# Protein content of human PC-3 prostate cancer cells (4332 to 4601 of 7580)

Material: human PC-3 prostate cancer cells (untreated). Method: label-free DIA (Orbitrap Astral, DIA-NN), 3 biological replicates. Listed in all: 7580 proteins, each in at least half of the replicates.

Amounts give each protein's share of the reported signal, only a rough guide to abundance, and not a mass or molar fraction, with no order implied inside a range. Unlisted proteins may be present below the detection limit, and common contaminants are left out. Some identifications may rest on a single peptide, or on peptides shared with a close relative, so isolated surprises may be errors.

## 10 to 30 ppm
ATP-binding cassette sub-family B member 10, mitochondrial (ABCB10) [Q9NRK6]; Actin-binding LIM protein 3 (ABLIM3) [O94929]; Active breakpoint cluster region-related protein (ABR) [Q12979]; BRCA1-A complex subunit Abraxas 1 (ABRAXAS1) [Q6UWZ7]; Double-stranded RNA-specific adenosine deaminase (ADAR) [A0AAQ5BGH8]; Gamma-adducin (ADD3) [Q9UEY8]; Adhesion G-protein coupled receptor G2 (ADGRG2) [Q8IZP9]; 1-acyl-sn-glycerol-3-phosphate acyltransferase alpha (AGPAT1) [Q99943]; Aldo-keto reductase family 1 member D1 (AKR1D1) [P51857].
RAC-beta serine/threonine-protein kinase (AKT2) [P31751]; Aldehyde dehydrogenase, dimeric NADP-preferring (ALDH3A1) [P30838]; Ankyrin repeat and IBR domain-containing protein 1 (ANKIB1) [Q9P2G1]; Ankyrin repeat and SAM domain-containing protein 1A (ANKS1A) [Q92625]; Aminopeptidase N (ANPEP) [P15144]; AP-1 complex subunit sigma-1A (AP1S1) [P61966]; Brefeldin A-inhibited guanine nucleotide-exchange protein 1 (ARFGEF1) [Q9Y6D6]; Rho guanine nucleotide exchange factor 10 (ARHGEF10) [O15013]; ADP-ribosylation factor-like protein 6-interacting protein 6 (ARL6IP6) [Q8N6S5].
Activating signal cointegrator 1 complex subunit 1 (ASCC1) [A0A5F9ZHP1]; B-cell CLL/lymphoma 7 protein family member A (BCL7A) [Q4VC05]; BCL2/adenovirus E1B 19 kDa protein-interacting protein 3 (BNIP3) [Q12983]; BUD13 homolog (BUD13) [Q9BRD0]; Calcium-dependent secretion activator 2 (CADPS2/CADPS) [Q86UW7]; Calcium-binding and coiled-coil domain-containing protein 1 (CALCOCO1) [Q9P1Z2]; Calcium/calmodulin-dependent protein kinase kinase 1 (CAMKK1) [Q8N5S9]; Caskin-2 (CASKIN2) [Q8WXE0]; CD9 antigen (CD9) [P21926].
Cytosolic iron-sulfur assembly component 2B (CIAO2B) [Q9Y3D0]; Ceroid-lipofuscinosis neuronal protein 6 (CLN6) [Q9NWW5]; COX assembly mitochondrial protein homolog (CMC1) [Q7Z7K0]; Metal transporter CNNM3 (CNNM3) [Q8NE01]; Collagen alpha-1(XIII) chain (COL13A1) [Q5TAT6]; Coatomer subunit gamma-2 (COPG2) [Q9UBF2]; Ubiquinone biosynthesis O-methyltransferase, mitochondrial (COQ3) [Q9NZJ6]; Coronin-7 (CORO7) [P57737]; Cytochrome c oxidase assembly protein COX14 (COX14) [Q96I36].
DNA-directed RNA polymerase III subunit RPC9 (CRCP) [O75575]; Very large A-kinase anchor protein (CRYBG3) [Q68DQ2]; Carboxy-terminal domain RNA polymerase II polypeptide A small phosphatase 1 (CTDSP1) [Q9GZU7]; RNA polymerase-associated protein CTR9 homolog (CTR9) [Q6PD62]; Procathepsin L (CTSL) [P07711]; Death-associated protein 1 (DAP) [P51397]; DDB1- and CUL4-associated factor 1 (DCAF1) [Q9Y4B6]; Sphingolipid delta(4)-desaturase DES1 (DEGS1) [O15121]; DENN domain-containing protein 4C (DENND4C) [Q5VZ89].
Diacylglycerol kinase alpha (DGKA) [P23743]; Dihydroorotate dehydrogenase (quinone), mitochondrial (DHODH) [Q02127]; Putative ATP-dependent RNA helicase DHX57 (DHX57) [Q6P158]; DnaJ homolog subfamily C member 13 (DNAJC13) [O75165]; Dedicator of cytokinesis protein 10 (DOCK10) [Q96BY6]; RNA/RNP complex-1-interacting phosphatase (DUSP11) [O75319]; ELL-associated factor 1 (EAF1) [Q96JC9]; E2F-associated phosphoprotein (EAPP) [Q56P03]; EEF1A lysine methyltransferase 4 (EEF1AKMT4/EEF1AKMT4-ECE2) [P0DPD7].
Eukaryotic translation initiation factor 2-alpha kinase 3 (EIF2AK3) [Q9NZJ5]; RNA polymerase II elongation factor ELL (ELL) [P55199]; ELMO domain-containing protein 2 (ELMOD2) [Q8IZ81]; Elongin-A (ELOA) [Q14241]; Elongator complex protein 2 (ELP2) [Q6IA86]; Epithelial membrane protein 3 (EMP3) [P54852]; Ectonucleoside triphosphate diphosphohydrolase 2 (ENTPD2) [Q9Y5L3]; Ephrin type-B receptor 2 (EPHB2) [P29323]; DNA repair endonuclease XPF (ERCC4) [Q92889].
DNA excision repair protein ERCC-6 (ERCC6) [Q03468]; Transcription factor ETV6 (ETV6) [P41212]; Exocyst complex component 6B (EXOC6B) [Q9Y2D4]; Nuclease EXOG, mitochondrial (EXOG) [Q9Y2C4]; Exosome complex component CSL4 (EXOSC1) [Q9Y3B2]; Gastrotropin (FABP6) [P51161]; Acyl-CoA (8-3)-desaturase (FADS1) [O60427]; Protein FAM117B (FAM117B) [Q6P1L5]; Tumor necrosis factor receptor superfamily member 6 (FAS) [P25445].
FAST kinase domain-containing protein 1, mitochondrial (FASTKD1) [Q53R41]; F-box only protein 38 (FBXO38) [Q6PIJ6]; FHF complex subunit HOOK interacting protein 2A (FHIP2A) [Q5W0V3]; Fidgetin-like protein 1 (FIGNL1) [Q6PIW4]; Formin-binding protein 1-like (FNBP1L) [Q5T0N5]; Fibronectin type III domain-containing protein 3B (FNDC3B) [Q53EP0]; UAP56-interacting factor (FYTTD1) [Q96QD9]; N-acetylgalactosamine-6-sulfatase (GALNS) [P34059]; Ganglioside-induced differentiation-associated protein 2 (GDAP2) [Q9NXN4].
Guided entry of tail-anchored proteins factor 1 (GET1) [O00258]; FAD-linked sulfhydryl oxidase ALR (GFER) [P55789]; ADP-ribosylation factor-binding protein GGA2 (GGA2) [Q9UJY4]; Geranylgeranyl pyrophosphate synthase (GGPS1) [O95749]; Beta-galactosidase (GLB1) [P16278]; Glomulin (GLMN) [Q92990]; Glypican-6 (GPC6) [Q9Y625]; Glutathione peroxidase 1 isoform A (GPX1) [X5DQZ7]; G protein-coupled receptor kinase 6 (GRK6) [P43250].
General transcription factor IIH subunit 2 (GTF2H2/GTF2H2C) [Q13888]; Probable helicase with zinc finger domain (HELZ) [P42694]; E3 ubiquitin-protein ligase HERC2 (HERC2) [O95714]; Protein Hikeshi (HIKESHI) [Q53FT3]; Huntingtin-interacting protein 1 (HIP1) [O00291]; Nuclear autoantigen Sp-100 (HMGB1) [A0A286R9D9]; Heme oxygenase 1 (HMOX1) [P09601]; Protein Hook homolog 3 (HOOK3) [Q86VS8]; Homeobox protein Hox-A13 (HOXA13) [P31271].
3-keto-steroid reductase/17-beta-hydroxysteroid dehydrogenase 7 (HSD17B7) [P56937]; Inhibitor of nuclear factor kappa-B kinase subunit beta (IKBKB) [O14920]; Interleukin-1 receptor accessory protein (IL1RAP) [Q9NPH3]; Phosphatidylinositol 3,4,5-trisphosphate 5-phosphatase 2 (INPPL1) [O15357]; Integrator complex subunit 4 (INTS4) [Q96HW7]; Integrator complex subunit 8 (INTS8) [Q75QN2]; Iron-sulfur cluster assembly 2 homolog, mitochondrial (ISCA2) [Q86U28]; Inositol 1,4,5-trisphosphate-gated calcium channel ITPR2 (ITPR2) [Q14571]; Inositol 1,4,5-trisphosphate receptor-interacting protein-like 2 (ITPRIPL2) [Q3MIP1].
Junction-mediating and -regulatory protein (JMY) [Q8N9B5]; Junction plakoglobin (JUP) [P14923]; KN motif and ankyrin repeat domain-containing protein 1 (KANK1) [Q14678]; KN motif and ankyrin repeat domain-containing protein 2 (KANK2) [Q63ZY3]; ER lumen protein-retaining receptor 1 (KDELR1) [P24390]; Kinesin-like protein KIF3A (KIF3A) [Q9Y496]; Kin of IRRE-like protein 1 (KIRREL1) [Q96J84]; Krueppel-like factor 16 (KLF16) [Q9BXK1]; Kelch-like protein 7 (KLHL7) [Q8IXQ5].
Histone-lysine N-methyltransferase 2A (KMT2A) [Q03164]; Protein KTI12 homolog (KTI12) [Q96EK9]; LIM domain-binding protein 1 (LDB1) [Q86U70]; Leukocyte receptor cluster member 1 (LENG1) [Q96BZ8]; Lysosomal acid lipase/cholesteryl ester hydrolase (LIPA) [P38571]; Lon protease homolog 2, peroxisomal (LONP2) [Q86WA8]; DISP complex protein LRCH3 (LRCH3) [Q96II8]; Volume-regulated anion channel subunit LRRC8C (LRRC8C) [Q8TDW0]; Volume-regulated anion channel subunit LRRC8E (LRRC8E) [Q6NSJ5].
Macoilin (MACO1) [Q8N5G2]; Mono-ADP ribosylhydrolase 1 (MACROD1) [A0A6Q8PH91]; E3 ubiquitin-protein transferase MAEA (MAEA) [Q7L5Y9]; Transcription factor MafG (MAFG) [O15525]; Melanoma-associated antigen D1 (MAGED1) [Q9Y5V3]; Mitochondrial assembly of ribosomal large subunit protein 1 (MALSU1) [Q96EH3]; Mannosyl-oligosaccharide 1,2-alpha-mannosidase IA (MAN1A1) [P33908]; Ensconsin (MAP7) [Q14244]; Methionine--tRNA ligase, mitochondrial (MARS2) [Q96GW9].
Methylmalonyl-CoA epimerase, mitochondrial (MCEE) [Q96PE7]; Mediator of RNA polymerase II transcription subunit 10 (MED10) [Q9BTT4]; Mediator of RNA polymerase II transcription subunit 21 (MED21) [Q13503]; Mediator of RNA polymerase II transcription subunit 27 (MED27) [Q6P2C8]; Ribosome assembly protein METTL17, mitochondrial (METTL17) [Q9H7H0]; [F-actin]-monooxygenase MICAL3 (MICAL3) [Q7RTP6]; Mid1-interacting protein 1 (MID1IP1) [Q9NPA3]; Mesoderm induction early response protein 1 (MIER1) [Q8N108]; Protein MIS12 homolog (MIS12) [Q9H081].
Adenylyltransferase and sulfurtransferase MOCS3 (MOCS3) [O95396]; Mitochondrial pyruvate carrier 1 (MPC1) [Q9Y5U8]; Mitochondrial amidoxime reducing component 2 (MTARC2) [Q969Z3]; 5-formyltetrahydrofolate cyclo-ligase (MTHFS) [P49914]; Unconventional myosin-XVB (MYO15B) [Q96JP2]; Unconventional myosin-Vb (MYO5B) [Q9ULV0]; Nucleosome assembly protein 1 like 1 (NAP1L1) [B7Z9C2]; Nuclear receptor coactivator 6 (NCOA6) [Q14686]; Nuclear distribution protein nudE homolog 1 (NDE1) [Q9NXR1].
Protein NipSnap homolog 3A (NIPSNAP3A/NIPSNAP3B) [Q9UFN0]; NLR family member X1 (NLRX1) [Q86UT6]; Nuclear receptor subfamily 2 group C member 2 (NR2C2) [P49116]; Occludin (OCLN) [Q16625]; Metalloendopeptidase OMA1, mitochondrial (OMA1) [Q96E52]; Origin recognition complex subunit 3 (ORC3) [Q9UBD5]; Origin recognition complex subunit 5 (ORC5) [O43913]; Oxysterol-binding protein-related protein 11 (OSBPL11) [Q9BXB4]; Palladin (PALLD) [Q8WX93].
PCNA-associated factor (PCLAF) [Q15004]; PDZ domain-containing protein 8 (PDZD8) [Q8NEN9]; Phosphorylase b kinase gamma catalytic chain, liver/testis isoform (PHKG2) [P15735]; Phosphatidylinositol 4-phosphate 3-kinase C2 domain-containing subunit alpha (PIK3C2A) [O00443]; Phosphatidylinositol 3-kinase regulatory subunit alpha (PIK3R1) [P27986]; PI-PLC X domain-containing protein 3 (PLCXD3) [Q63HM9]; Polyisoprenoid diphosphate/phosphate phosphohydrolase PLPP6 (PLPP6) [Q8IY26]; Arginine/serine-rich protein PNISR (PNISR) [Q8TF01]; Patatin-like phospholipase domain-containing protein 2 (PNPLA2) [Q96AD5].
DNA polymerase alpha subunit B (POLA2) [Q14181]; DNA polymerase epsilon catalytic subunit A (POLE) [Q07864]; DNA-directed RNA polymerase II subunit RPB7 (POLR2G) [P62487]; DNA-directed RNA polymerase II subunit GRINL1A (POLR2M) [P0CAP2]; DNA-directed RNA polymerase, mitochondrial (POLRMT) [O00411]; RING-type E3 ubiquitin-protein ligase PPIL2 (PPIL2) [Q13356]; Serine/threonine-protein phosphatase 4 regulatory subunit 1 (PPP4R1) [Q8TF05]; 5'-AMP-activated protein kinase catalytic subunit alpha-2 (PRKAA2) [P54646]; Serine/threonine-protein kinase D1 (PRKD1) [Q15139].
Serine/threonine-protein kinase PRP4 homolog (PRP4K) [Q13523]; Pre-mRNA-processing factor 39 (PRPF39) [Q86UA1]; Pygopus homolog 2 (PYGO2) [Q9BRQ0]; LIM and SH3 domain protein 1 (Q59FZ8); Sulfhydryl oxidase 1 (QSOX1) [O00391]; Sulfhydryl oxidase 2 (QSOX2) [Q6ZRP7]; Ras-related protein Rab-24 (RAB24) [Q969Q5]; Ras-related protein Rab-27A (RAB27A) [P51159]; Probable arginine--tRNA ligase, mitochondrial (RARS2) [Q5T160].
Ribonucleoprotein PTB-binding 2 (RAVER2) [Q9HCJ3]; RCC1-like G exchanging factor-like protein (RCC1L) [Q96I51]; ATP-dependent DNA helicase Q5 (RECQL5) [O94762]; Rab-interacting lysosomal protein (RILP) [Q96NA2]; Ribonuclease H2 subunit C (RNASEH2C) [Q8TDP1]; E3 ubiquitin-protein ligase RNF167 (RNF167) [Q9H6Y7]; E3 ubiquitin-protein ligase RNF5 (RNF5) [Q99942]; Regulatory-associated protein of mTOR (RPTOR) [Q8N122]; Ras-related GTP-binding protein B (RRAGB/RRAGA) [Q5VZM2].
Ribonucleoside-diphosphate reductase subunit M2 B (RRM2B) [Q7LG56]; Probable ribosome biogenesis protein RLP24 (RSL24D1) [Q9UHA3]; RUS family member 1 (RUSF1) [Q96GQ5]; Sex comb on midleg-like protein 2 (SCML2) [Q9UQR0]; Retinoid-inducible serine carboxypeptidase (SCPEP1) [Q9HB40]; Secernin-2 (SCRN2) [Q96FV2]; SEC14-like protein 2 (SEC14L2) [O76054]; Histone-lysine N-methyltransferase SETD1A (SETD1A) [O15047]; Seizure 6-like protein 2 (SEZ6L2) [Q6UXD5].
Splicing factor, suppressor of white-apricot homolog (SFSWAP) [Q12872]; SH3 domain-containing protein 19 (SH3D19) [Q5HYK7]; Sedoheptulokinase (SHPK) [Q9UHJ6]; Sialate O-acetylesterase (SIAE) [Q9HAT2]; Solute carrier family 25 member 36 (SLC25A36) [Q96CQ1]; Long-chain fatty acid transport protein 3 (SLC27A3) [Q5K4L6]; Proton-coupled zinc antiporter SLC30A9, mitochondrial (SLC30A9) [Q6PML9]; Electroneutral sodium bicarbonate exchanger 1 (SLC4A8/SLC4A10/SLC4A7) [Q2Y0W8]; Sodium-dependent multivitamin transporter (SLC5A6) [Q9Y289].
Guanine nucleotide exchange protein SMCR8 (SMCR8) [Q8TEV9]; Small integral membrane protein 8 (SMIM8) [Q96KF7]; Transcription factor SOX-9 (SOX9) [P48436]; Sperm-associated antigen 7 (SPAG7) [O75391]; Spartin (SPART) [Q8N0X7]; Spastin (SPAST) [Q9UBP0]; Maspardin (SPG21) [Q9NZD8]; SPRY domain-containing protein 3 (SPRYD3) [Q8NCJ5]; Squalene monooxygenase (SQLE) [Q14534].
Splicing regulatory glutamic acid and lysine rich protein 1 (SREK1) [A0A087WY03]; Single-stranded DNA-binding protein 3 (SSBP3) [Q9BWW4]; Single-stranded DNA-binding protein 4 (SSBP4) [Q9BWG4]; Somatostatin receptor type 5 (SSTR5) [P35346]; Signal transducer and activator of transcription 6 (STAT6) [P42226]; Syntaxin-binding protein 5 (STXBP5) [Q5T5C0]; Surfeit locus protein 1 (SURF1) [Q15526]; Surfeit locus protein 2 (SURF2) [Q15527]; Serine/threonine-protein kinase TAO3 (TAOK3) [Q9H2K8].
Serine/threonine-protein kinase TBK1 (TBK1) [Q9UHD2]; TATA-box-binding protein (TBP/TBPL2) [P20226]; TATA box-binding protein-like 1 (TBPL1) [P62380]; Transcription elongation factor A protein-like 4 (TCEAL4) [Q96EI5]; Transcription factor 20 (TCF20) [Q9UGU0]; Teneurin-1 (TENM1) [Q9UKZ4]; Terminal nucleotidyltransferase 5C (TENT5C) [Q5VWP2]; Peroxynitrite isomerase THAP4 (THAP4) [Q8WY91]; Thymidine kinase, cytosolic (TK1) [P04183].
Transmembrane 7 superfamily member 3 (TM7SF3) [Q9NS93]; Transmembrane protein 192 (TMEM192) [Q8IY95]; Transmembrane protein 237 (TMEM237) [Q96Q45]; Transmembrane protein 256 (TMEM256) [Q8N2U0]; Torsin-1A (TOR1A) [O14656]; E3 ubiquitin-protein ligase TRIM41 (TRIM41) [Q8WV44]; tRNA-splicing endonuclease subunit Sen54 (TSEN54) [Q7Z6J9]; Tetratricopeptide repeat protein 13 (TTC13) [Q8NBP0]; Tetratricopeptide repeat protein 19, mitochondrial (TTC19) [Q6DKK2].
Tetratricopeptide repeat protein 38 (TTC38) [Q5R3I4]; Golgi apparatus membrane protein TVP23 homolog B (TVP23B/TVP23C) [Q9NYZ1]; Thioredoxin, mitochondrial (TXN2) [Q99757]; Ubiquitin-associated protein 1 (UBAP1) [Q9NZ09]; Ubiquitin-conjugating enzyme E2 J1 (UBE2J1) [Q9Y385]; Uracil phosphoribosyltransferase homolog (UPRT) [Q96BW1]; Spermatogenesis-defective protein 39 homolog (VIPAS39) [Q9H9C1]; Intermembrane lipid transfer protein VPS13C (VPS13C) [Q709C8]; WD repeat-containing protein 89 (WDR89) [Q96FK6].
Serine/threonine-protein kinase WNK4 (WNK4) [Q96J92]; Zinc finger CCCH domain-containing protein 13 (ZC3H13) [Q5T200]; AN1-type zinc finger protein 6 (ZFAND6) [Q6FIF0]; Zinc finger FYVE domain-containing protein 16 (ZFYVE16) [Q7Z3T8]; Zinc finger protein 24 (ZNF24) [P17028]; Zinc finger protein 384 (ZNF384) [Q8TF68]; Zinc finger protein 687 (ZNF687) [Q8N1G0]; Zinc finger HIT domain-containing protein 2 (ZNHIT2) [Q9UHR6]; Outer kinetochore KNL1 complex subunit ZWINT (ZWINT) [O95229].